Title: MTA2, Metastasis associated 1 family member 2, Canis lupus

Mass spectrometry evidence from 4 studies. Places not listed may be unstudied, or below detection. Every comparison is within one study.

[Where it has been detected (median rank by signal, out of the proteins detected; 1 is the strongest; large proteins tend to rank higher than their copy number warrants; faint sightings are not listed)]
* SI-6 cells (Canis lupus familiaris with Influenza A virus) [no. 620 of 1300 (1 study)]
* MDCK cells (Canis lupus familiaris with Influenza A virus) [no. 630 of 1300 (1 study)]
* endothelial colony-forming cells [no. 1700 of 7200 (1 study)]
* mammary tumor [no. 970 of 2000 (1 study)]

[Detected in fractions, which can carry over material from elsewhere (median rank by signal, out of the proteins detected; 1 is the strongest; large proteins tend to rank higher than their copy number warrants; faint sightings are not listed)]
* dog uterine stromal cells, extracellular vesicles [no. 620 of 2200 (1 study)]